**RPS3 Ribosomal protein S3 in Chlorocebus sabaeus**

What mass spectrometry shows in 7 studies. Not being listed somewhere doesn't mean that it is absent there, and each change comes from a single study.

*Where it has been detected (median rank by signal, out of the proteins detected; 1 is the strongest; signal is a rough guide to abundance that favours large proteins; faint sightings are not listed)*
- COS-7 cells; no. 23 of 7900 (1 study)
- Vero E6 cells (Chlorocebus sabaeus with Severe acute respiratory syndrome coronavirus 2); no. 52 of 2900 (6 studies, 24 to 120)
- Vero E6 cells; no. 78 of 5100 (2 studies, 42 to 110)